## ATPase Asna1 (Get3) in Cricetulus griseus

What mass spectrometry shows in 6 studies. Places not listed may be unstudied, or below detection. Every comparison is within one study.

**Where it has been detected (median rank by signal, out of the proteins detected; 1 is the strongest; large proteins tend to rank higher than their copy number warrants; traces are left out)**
- CHO-K1GS cells; #640 of 4700 (1 study)
- CHO-K1 cells; #590 of 3700 (4 studies, 370 to 860)
- CHO cells; #720 of 1100 (1 study)

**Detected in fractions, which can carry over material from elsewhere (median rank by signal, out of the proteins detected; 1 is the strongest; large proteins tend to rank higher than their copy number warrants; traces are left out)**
- CHO cells, subcellular fractions pooled; #990 of 4600 (1 study)

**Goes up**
- day 7 vs day 3 of fed-batch cultivation — CHO-K1 cells from 2 L bioreactor fed-batch cultivations — 1.6x (n=3)